Title: Mus musculus Adenylyltransferase and sulfurtransferase MOCS3 (Mocs3)

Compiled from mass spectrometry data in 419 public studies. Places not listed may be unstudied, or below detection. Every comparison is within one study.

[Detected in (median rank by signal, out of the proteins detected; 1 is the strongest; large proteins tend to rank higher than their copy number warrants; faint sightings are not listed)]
  blastocyst	rank 370 of 4400 (3 studies, 140 to 2800)
  cardiac outflow tract	rank 440 of 6200 (1 study)
  brainstem	rank 430 of 5000 (2 studies, 320 to 550)
  intestinal crypts	rank 390 of 3800 (2 studies, 370 to 420)
  pluripotent stem cells	rank 640 of 7000 (1 study)
  primary neurons	rank 790 of 9200 (1 study)
  pancreatic epithelial cells	rank 620 of 5400 (1 study)
  marginal zone B cells	rank 600 of 4900 (1 study)
  splenic marginal zone B cells	rank 610 of 4900 (1 study)
  stomach	rank 780 of 7700 (3 studies, 550 to 1800)
  intestine	rank 820 of 7800 (2 studies, 530 to 1100)
  Neuro-2a cells	rank 790 of 7200 (2 studies, 530 to 1100)
  tenocytes	rank 830 of 6200 (1 study)
  MII oocytes	rank 770 of 5200 (2 studies, 320 to 1200)
  C2C12 myotubes	rank 790 of 5400 (2 studies, 240 to 1300)
  late 1-cell embryo	rank 780 of 5200 (2 studies, 760 to 810)
  calvarial osteoblasts	rank 780 of 4800 (1 study)
  activated CD4+ T cells	rank 770 of 4600 (2 studies, 760 to 780)
  late 2-cell embryo	rank 870 of 5200 (2 studies, 820 to 910)
  Pfa1 embryonic fibroblasts	rank 660 of 2800 (1 study)
  hippocampal graft (Homo sapiens with Mus musculus)	rank 1100 of 7600 (1 study)
  subcutaneous white adipose tissue	rank 980 of 6100 (3 studies, 750 to 1700)
  pelvis	rank 1000 of 6100 (1 study)
  natural killer cells	rank 920 of 4600 (1 study)
  femur	rank 1100 of 6200 (1 study)
  forearm bone	rank 1100 of 6400 (1 study)
  naive CD8+ T cells	rank 980 of 4700 (2 studies, 510 to 1400)
  immortalized macrophages	rank 1000 of 4900 (1 study)
  embryo	rank 1100 of 5400 (2 studies, 740 to 1400)
  forebrain excitatory neurons	rank 1000 of 4700 (1 study)
  oocytes	rank 1000 of 4800 (2 studies, 910 to 1200)
  neocortex	rank 1100 of 5100 (1 study)
  activated B cells	rank 1400 of 7800 (2 studies, 290 to 2400)
  thymus	rank 1400 of 7800 (3 studies, 200 to 3400)
  head	rank 1200 of 5800 (1 study)
  round spermatids	rank 1400 of 6100 (2 studies, 1100 to 1600)
  type II pneumocytes	rank 720 of 1600 (1 study)
  kidney tubules	rank 1500 of 6100 (2 studies, 1400 to 1500)
  preCFU-E bone marrow progenitors	rank 1300 of 4400 (1 study)
  cortical thymic epithelial cells	rank 1000 of 2900 (1 study)
  neural stem cells	rank 1500 of 6200 (2 studies, 570 to 2500)
  epididymal white adipose tissue	rank 1600 of 6700 (2 studies, 780 to 2400)
  gonadal adipose tissue	rank 1600 of 6400 (1 study)
  B cells	rank 1600 of 6000 (3 studies, 650 to 3800)
  cerebellum	rank 1400 of 4500 (6 studies, 170 to 4300)
  subcutaneous adipose tissue	rank 1600 of 6200 (2 studies, 560 to 2600)
  induced regulatory T cells	rank 1200 of 3800 (1 study)
  visceral adipose tissue	rank 1600 of 6300 (2 studies, 510 to 2800)
  tail tendon	rank 1000 of 2300 (1 study)
  calvaria	rank 1400 of 4600 (1 study)
  colon	rank 1800 of 7500 (5 studies, 870 to 4600)
  Paneth cells	rank 1500 of 4600 (1 study)
  BV-2 cells	rank 1700 of 6200 (3 studies, 1600 to 2600)
  Paneth cells (Mus musculus with Salmonella enterica)	rank 1500 of 4600 (1 study)
  pancreatic islets	rank 2100 of 8400 (3 studies, 1100 to 3800)
  olfactory bulb	rank 1400 of 3600 (1 study)
  bone marrow-derived macrophages	rank 1800 of 6400 (4 studies, 1100 to 3400)
  preMegE bone marrow progenitors	rank 1500 of 4200 (1 study)
  cochlea	rank 890 of 1500 (1 study)
  skeletal muscle	rank 1700 of 5100 (4 studies, 1000 to 3400)
  frontal cortex	rank 1500 of 4200 (1 study)
  LM3 cells	rank 1800 of 5800 (1 study)
  Hoxb8 progenitor cells	rank 1700 of 4800 (1 study)
  naive CD4+ T cells	rank 1600 of 4200 (2 studies, 800 to 2300)
  midbrain	rank 1800 of 5100 (1 study)
  microglia	rank 2000 of 6300 (7 studies, 360 to 5200)
  brain	rank 1900 of 5900 (30 studies, middle half 1300 to 2700)
  peritoneal mast cells	rank 1700 of 4700 (1 study)
  CD8+ T cells	rank 2100 of 6700 (13 studies, middle half 1400 to 3300)
  heart left ventricle	rank 1800 of 5000 (1 study)
  Ba/F3 cells	rank 1900 of 5700 (1 study)
  spleen B cells	rank 2000 of 5900 (2 studies, 1500 to 2500)
  cortical astrocytes	rank 2100 of 6500 (1 study)
  pancreas	rank 2300 of 7400 (2 studies, 1100 to 3400)
  large intestine	rank 2200 of 7300 (1 study)
  hepatocytes	rank 2300 of 7600 (3 studies, 1500 to 2700)
  blood myeloid cells	rank 2000 of 6000 (1 study)
  lung tumor	rank 1900 of 5000 (2 studies, 1700 to 2000)
  spleen T cells	rank 1500 of 3300 (1 study)
  blood progenitor cells	rank 2500 of 8300 (1 study)
  spinal cord stem cell cultures	rank 1900 of 4900 (1 study)
  jejunum	rank 2200 of 6700 (2 studies, 360 to 4100)
  brain endothelial cells	rank 2200 of 6400 (2 studies, 1300 to 3100)
  MutuDC cells	rank 2200 of 6400 (1 study)
  spleen	rank 2400 of 7500 (9 studies, middle half 1500 to 2600)
  retina	rank 1700 of 3900 (8 studies, middle half 1200 to 3000)
  lens fiber cells	rank 1300 of 2300 (1 study)
  gastruloids	rank 2000 of 5000 (1 study)
  liver	rank 2000 of 5400 (60 studies, middle half 1500 to 2700)
  embryonic fibroblasts	rank 2200 of 6600 (14 studies, middle half 690 to 2800)
  cultured microglia	rank 2300 of 7000 (1 study)
  striatum	rank 2100 of 5400 (6 studies, 690 to 4100)
  thalamus	rank 2600 of 8800 (1 study)
  brown adipose tissue	rank 2200 of 6000 (4 studies, 1600 to 3100)
  fibroblasts	rank 2300 of 6400 (2 studies, 1300 to 3300)
  cortical neurons	rank 2200 of 6000 (3 studies, 460 to 2600)
  bone marrow pro/pre-B cells	rank 1900 of 4200 (1 study)
  bone marrow	rank 2300 of 6200 (3 studies, 440 to 5500)
  bone marrow inflammatory monocytes	rank 2400 of 6700 (1 study)
  intestinal epithelial cells	rank 2500 of 7300 (1 study)
  embryonic stem cells	rank 2100 of 5200 (20 studies, middle half 1400 to 3000)
  thoracic aorta	rank 2700 of 7900 (1 study)
  N9 microglia	rank 2400 of 6300 (1 study)
  cecum	rank 2000 of 4200 (1 study)
  spermatogonia	rank 2300 of 5900 (2 studies, 1700 to 2900)
  cerebral cortex	rank 2500 of 6700 (8 studies, middle half 1900 to 3100)
  MH22a cells	rank 2500 of 6300 (1 study)
  primary hepatocytes	rank 2200 of 4900 (2 studies, 1400 to 3000)
  gastrocnemius muscle	rank 2200 of 4700 (2 studies, 1700 to 2600)
  Th2 cells	rank 2700 of 7200 (2 studies)
  NIH-3T3 cells	rank 2300 of 4800 (2 studies, 520 to 4000)
  sciatic nerve	rank 2400 of 5500 (4 studies, 400 to 4400)
  ileum	rank 2600 of 6100 (1 study)
  E0771 cells	rank 2600 of 6000 (1 study)
  AML cells	rank 2500 of 5600 (1 study)
  spermatocytes	rank 2800 of 7000 (1 study)
  γδT17 cells	rank 2600 of 6100 (1 study)
  distal colon	rank 2600 of 6000 (1 study)
  heart	rank 2300 of 4800 (9 studies, middle half 1500 to 2700)
  reticulocytes	rank 1700 of 2700 (1 study)
  hippocampus	rank 2400 of 5200 (18 studies, middle half 930 to 3000)
  cortex	rank 1800 of 2900 (2 studies, 850 to 2800)
  BMA3.1A7 cells	rank 2500 of 5500 (1 study)
  proximal colon	rank 2600 of 5900 (1 study)
  C2C12 cells	rank 2700 of 6100 (2 studies, 2500 to 2800)
  bEnd.3 cells	rank 2500 of 5300 (2 studies, 2200 to 2800)
  colon epithelial cells	rank 2600 of 5800 (4 studies, 1400 to 4000)
  Hoxb8-derived neutrophils	rank 2200 of 3900 (1 study)
  cytotoxic T cells	rank 2800 of 6600 (5 studies, 510 to 3200)
  CD4+ T cells	rank 3000 of 7100 (7 studies, 1800 to 5200)
  embryonic cerebral cortex	rank 2800 of 6200 (2 studies, 1900 to 3600)
  small intestine	rank 3000 of 6900 (1 study)
  CLU177 cells	rank 2300 of 4100 (1 study)
  nucleus accumbens	rank 2700 of 5400 (1 study)
  lymph node T cells	rank 3000 of 7000 (1 study)
  right ventricle	rank 2600 of 5000 (2 studies, 1600 to 3500)
  retinal progenitor cells	rank 2500 of 4700 (1 study)
  podocytes	rank 3200 of 7400 (1 study)
  kidney medullary cells	rank 2400 of 4200 (1 study)
  kidney	rank 2900 of 5900 (16 studies, middle half 1900 to 3100)
  activated splenocytes	rank 2700 of 5000 (1 study)
  soleus muscle	rank 2600 of 4700 (2 studies, 1900 to 3200)
  hypothalamus	rank 3100 of 6700 (4 studies, 1200 to 3500)
  kidney glomerulus	rank 3600 of 8800 (1 study)
  pre-B cells	rank 2200 of 3100 (1 study)
  bone marrow monocytes	rank 2500 of 4100 (1 study)
  NSC-34 cells	rank 3100 of 6300 (1 study)
  astrocytes	rank 3200 of 6800 (2 studies, 2400 to 4100)
  RAW264.7 cells	rank 3000 of 5700 (2 studies, 2300 to 3700)
  mixed forebrain culture	rank 2300 of 3300 (1 study)
  T-cell blasts	rank 2600 of 4100 (1 study)
  bone marrow neutrophils	rank 2600 of 4200 (1 study)
  T cells	rank 3100 of 6100 (3 studies, 360 to 3600)
  left ventricle	rank 2800 of 4900 (3 studies, 1700 to 3400)
  colon (Mus musculus with Citrobacter rodentium)	rank 2800 of 4700 (1 study)
  ovary	rank 3400 of 6900 (2 studies, 1500 to 5300)
  reprogrammed hepatocytes	rank 2600 of 3800 (1 study)
  glomerulus	rank 3000 of 5300 (2 studies, 2800 to 3200)
  hippocampal neurons	rank 3600 of 7300 (2 studies, 3200 to 4000)
  small cell lung cancer cells	rank 3200 of 5700 (1 study)
  glomeruli	rank 4200 of 9700 (1 study)
  prefrontal cortex	rank 3000 of 5100 (3 studies, 2900 to 3400)
  intestinal organoids	rank 3100 of 5300 (2 studies, 2400 to 3900)
  AML12 cells	rank 3200 of 5600 (2 studies, 2300 to 4100)
  mIMCD-3 cells	rank 2900 of 4700 (1 study)
  MIN6 cells	rank 3900 of 8300 (1 study)
  pericytes	rank 3100 of 5000 (1 study)
  pancreatic cancer organoids	rank 3100 of 5100 (1 study)
  J774A.1 cells	rank 3400 of 5900 (1 study)
  lung adenocarcinoma cells	rank 3300 of 5500 (1 study)
  ML-1 cells	rank 3700 of 7000 (1 study)
  B16-F10 cells	rank 3800 of 7400 (1 study)
  CGR8 cells	rank 3500 of 6000 (1 study)
  peritoneal exudate cells	rank 3100 of 4700 (1 study)
  immortalized bone marrow-derived macrophages	rank 3500 of 5700 (2 studies, 3400 to 3500)
  somites	rank 4000 of 7500 (1 study)
  anterior presomitic mesoderm	rank 4000 of 7500 (1 study)
  peritoneal macrophages	rank 3900 of 6800 (1 study)
  posterior presomitic mesoderm	rank 4100 of 7400 (1 study)
  splenic red pulp macrophages	rank 3800 of 6400 (1 study)
  left atrium	rank 3500 of 5500 (1 study)
  lung	rank 4000 of 6800 (10 studies, middle half 3000 to 4300)
  right atrium	rank 3600 of 5500 (2 studies, 3400 to 3800)
  testis	rank 4300 of 7800 (4 studies, 3900 to 5100)
  hematopoietic progenitor cells	rank 4000 of 6600 (1 study)
  spinal cord macrophages	rank 4500 of 8400 (1 study)
  colon epithelium (Mus musculus with Citrobacter rodentium)	rank 4000 of 6300 (1 study)
  diaphragm	rank 4100 of 6100 (1 study)
  primary myoblasts	rank 4100 of 6000 (1 study)
  liver sinusoidal endothelial cells	rank 4300 of 6500 (1 study)
  IMG microglial cells	rank 4800 of 7700 (2 studies, 4600 to 4900)
  lung fibroblasts	rank 4900 of 7100 (1 study)
  forebrain	rank 5100 of 7600 (1 study)

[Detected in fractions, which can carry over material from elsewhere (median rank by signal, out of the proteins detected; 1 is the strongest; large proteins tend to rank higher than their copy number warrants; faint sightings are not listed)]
  brain endothelial cells, extracellular vesicles	rank 81 of 4900 (1 study)
  pluripotent stem cells, chromatin	rank 110 of 5600 (1 study)
  brain, nucleus	rank 110 of 3100 (1 study)
  liver, nucleus	rank 110 of 2800 (1 study)
  liver, pericentric heterochromatin	rank 140 of 2100 (1 study)
  cerebral cortex, cytosol	rank 330 of 8200 (1 study)
  hippocampus, cytosol	rank 330 of 7800 (1 study)
  cytotoxic T cells, extracellular vesicles	rank 150 of 1500 (1 study)
  brain, pericentric heterochromatin	rank 240 of 2800 (1 study)
  cerebral cortex, synaptosomes	rank 550 of 8100 (1 study)
  hippocampus, synaptosomes	rank 710 of 8100 (1 study)
  liver, extracellular matrix	rank 430 of 2800 (1 study)
  embryonic stem cells, chromatin	rank 670 of 3200 (3 studies, 550 to 680)
  bone marrow, membranes	rank 1200 of 8900 (1 study)
  liver, membranes	rank 870 of 3500 (1 study)
  early differentiated embryonic stem cells, chromatin	rank 1100 of 4200 (1 study)
  gonadal white adipocytes, culture medium	rank 1400 of 6900 (1 study)
  epiblast stem cells, chromatin	rank 1000 of 4000 (1 study)
  embryonic stem cells, nuclear extract	rank 1000 of 3800 (1 study)
  bone marrow, cytoplasm	rank 2000 of 8000 (1 study)
  cerebral cortex, synaptoneurosomes	rank 2500 of 8600 (1 study)

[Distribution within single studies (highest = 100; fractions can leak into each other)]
  thymus 100, spleen 89
  morula 100, blastocyst 92, 8-cell embryo 60, 4-cell embryo 54, down to MII oocytes 25
  heart 100, skeletal muscle 36, kidney 28, liver 25, down to lung 11
  fractions of neural stem cells: nucleus 100, cytosol 42, whole 29

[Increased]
  LPS + IL-4 stimulation vs naive [primary B cells from mouse lymph nodes, activated in culture]: 1.8-fold (n=3)
  activated vs naive [primary B cells from mouse lymph nodes]: 1.6-fold (n=3)
  LPS and IL-4 (24 h) vs naive [CD19+ B cells sorted from lymph nodes of adult C57BL/6 mice]: 1.6-fold (n=3)
  anti-CD40 + IL-4 (40 h) vs naive [B cells purified from lymph nodes of adult C57BL/6 mice]: 1.8-fold (n=3)
  anti-IgM + IL-4 (40 h) vs naive [B cells purified from lymph nodes of adult C57BL/6 mice]: 1.8-fold (n=3)
  CD3/CD28 activation for 24 h vs non-stimulated, empty vector [primary CD4+ T cells from mice transduced with an empty vector]: 1.6-fold (n=4)
  CD3/CD28 activation for 48 h vs non-stimulated, empty vector [primary CD4+ T cells from mice transduced with an empty vector]: 1.7-fold (n=4)
  ZNG1 mutant vs wild type, both with Beng50 [cultured mouse cells with mutant ZNG1 vs cultured mouse cells with wild-type ZNG1]: 2.8-fold (n=4)
  72 h vs 0 h [mouse embryonic stem cell-derived gastruloids]: 3-fold (n=3)
  120 h vs 0 h [mouse embryonic stem cell-derived gastruloids]: 1.7-fold (n=3)
  late 1-cell embryo vs MII oocyte [mouse oocytes and preimplantation embryos]: 1.5-fold (n=3)

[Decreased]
  quizartinib (24 h) vs untreated [mouse Ba/F3 cells expressing FLT3-ITD with the insertion in the juxtamembrane domain]: 1.5-fold (n=4)
  DSS colitis day 10 vs healthy [decellularized extracellular matrix of colon from mice]: 1.7-fold (n=5)
  CYLD-deficient vs wild-type, day 3 of reprogramming [mouse embryonic fibroblasts and early iPSC colonies during reprogramming with Yamanaka factors]: 1.7-fold (n=3)
  high-fat diet-induced obesity vs chow-fed control [inguinal white adipose tissue of adult male C57BL/6J mice]: 2.3-fold (n=5)
  IL-4 vs untreated [cultured primary mouse mast cells]: 1.6-fold (n=4)
  Ndufs4 knockout vs non-targeting control [allograft tumors of mouse melanoma cells grown in C57BL/6 mice]: 1.6-fold (n=4)
  postnatal day 5 vs day 2 [oocytes isolated from mouse ovaries]: 1.7-fold (n=6)
  postnatal day 15 vs day 10 [oocytes isolated from mouse ovaries]: 2.8-fold (n=6)
  IFN-γ and LPS (24 h) vs untreated [mouse RAW264.7 macrophage cell line]: 5-fold (n=3, technical repeats)

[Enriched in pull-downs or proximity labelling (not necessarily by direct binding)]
  HA-IKZF1 wild-type pull-down vs control cells pull-down [anti-HA pull-downs from mouse B3 pre-B cells]: quantified only in IKZF1 wild type (n=3)
  EU-labelled vs no-EU control, 2 h of NANOG degradation [EU-RNA click-chemistry pull-downs from mouse embryonic stem cells]: quantified only in EU 2 h (n=3)
  HRP-coated E. coli phagosome labeling vs unlabeled E. coli control [phagosome lumen proximity-labeling pull-downs from immortalized mouse bone marrow-derived macrophages]: quantified only in HRP E. coli (n=3)
  GFP-liprin-α1 pull-down vs GFP alone, basal glucose [anti-GFP pull-downs from mouse MIN6 cells expressing GFP-liprin-α1 vs anti-GFP pull-downs from mouse MIN6 cells expressing GFP]: quantified only in Liprin basal (n=3)
  GFP-liprin-α1 pull-down vs GFP alone, stimulated glucose [anti-GFP pull-downs from mouse MIN6 cells expressing GFP-liprin-α1 vs anti-GFP pull-downs from mouse MIN6 cells expressing GFP]: quantified only in Liprin stimulated (n=3)

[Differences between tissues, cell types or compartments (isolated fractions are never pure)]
  kidney vs brain [Mus musculus]: 1.6-fold lower (n=2)
  kidney vs liver, ZT7 [Mus musculus nuclear extract]: 1.8-fold lower (n=3)
  liver vs brain [Mus musculus]: 1.7-fold lower (n=2)
  lung vs liver, ZT7 [Mus musculus nuclear extract]: 4-fold lower (n=3)
  nucleus vs whole cell input [mouse neural stem cells]: 3.5-fold higher (n=4)